GRK2 – Beta-adrenergic receptor kinase 1, Bos taurus [P21146]

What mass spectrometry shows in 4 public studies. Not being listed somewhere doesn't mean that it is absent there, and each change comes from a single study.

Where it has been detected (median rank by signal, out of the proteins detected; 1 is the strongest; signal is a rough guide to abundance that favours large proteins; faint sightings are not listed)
  milk somatic cells | no. 910 of 1500 (1 study)
  peripheral blood lymphocytes | no. 1100 of 1900 (1 study)
  arcuate nucleus | no. 2900 of 4300 (1 study)

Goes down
  conventional differentiation medium vs undifferentiated myoblasts in myoblast medium, in primary bovine myoblast lines derived from skeletal muscle and expanded in culture: 1.7× (n=2)